== 15-hydroxyprostaglandin dehydrogenase (PGDH), Salmo salar ==

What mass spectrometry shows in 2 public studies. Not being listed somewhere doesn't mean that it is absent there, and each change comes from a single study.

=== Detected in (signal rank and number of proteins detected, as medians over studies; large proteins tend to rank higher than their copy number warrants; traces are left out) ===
skin mucus  #370 of 860 (1 study)
telencephalon  #5800 of 9700 (1 study)
pituitary gland  #6500 of 9400 (1 study)